== NDUFS2 NADH dehydrogenase [ubiquinone] iron-sulfur protein 2, mitochondrial, Sus scrofa ==

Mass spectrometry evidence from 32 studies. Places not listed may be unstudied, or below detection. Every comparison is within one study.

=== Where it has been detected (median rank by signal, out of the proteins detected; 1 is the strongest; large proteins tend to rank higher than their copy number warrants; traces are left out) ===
• anterior pituitary cells; #210 of 6400 (1 study)
• right atrium; #240 of 5200 (1 study)
• heart; #130 of 1400 (1 study)
• heart; #190 of 2400 (1 study)
• left atrium; #280 of 5200 (1 study)
• right ventricle; #290 of 5000 (1 study)
• heart left ventricle; #200 of 2400 (2 studies, 170 to 240)
• longissimus dorsi muscle; #370 of 5100 (1 study)
• caudate nucleus; #490 of 5100 (1 study)
• left ventricle; #520 of 5000 (1 study)
• sperm; #340 of 1700 (1 study)
• cerebral cortex; #580 of 4600 (1 study)
• vocal fold; #350 of 1600 (1 study)
• stomach pylorus; #500 of 3000 (1 study)
• skeletal muscle; #400 of 1900 (2 studies, 350 to 460)
• kidney; #580 of 3300 (1 study)
• sperm; #470 of 1800 (1 study)
• bladder urothelium; #250 of 490 (1 study)
• duodenum; #710 of 3500 (1 study)
• pancreatic ductal organoids; #1200 of 8300 (1 study)
• proximal colon; #780 of 3500 (1 study)
• granulosa cells; #850 of 3700 (2 studies, 310 to 1400)
• pancreas; #1200 of 6500 (2 studies, 1100 to 1300)
• fermented sausage (Sus scrofa with Lactococcus lactis); #750 of 1900 (1 study)
• liver; #1100 of 3700 (2 studies, 920 to 1200)
• stomach fundus; #850 of 2400 (1 study)
• cecum; #1000 of 3500 (1 study)
• ileum; #1000 of 3300 (1 study)
• peripheral blood mononuclear cells; #950 of 2800 (1 study)
• distal colon; #1000 of 3200 (1 study)
• breast; #870 of 2200 (1 study)
• lung; #1300 of 4200 (2 studies, 1200 to 1400)
• glomerulus; #740 of 1400 (1 study)
• artery; #1100 of 2100 (1 study)
• lung; #1900 of 4600 (1 study)
• IPEC-J2 cells; #1300 of 2000 (1 study)
• IPEC-J2 cells (Sus scrofa with Salmonella enterica); #1300 of 2100 (1 study)
• airway leukocytes; #1500 of 2400 (1 study)
• jejunum; #1900 of 3500 (1 study)
• endometrium; #2300 of 5100 (1 study)
• lung upper lobe; #2000 of 2900 (1 study)
• lung lower lobe; #2200 of 3200 (1 study)

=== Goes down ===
• Duchenne muscular dystrophy model (DMD exon 52 deletion) vs wild type [skeletal muscle (tibialis cranialis) of 3.5-month-old pigs]: 2.2× (n=3)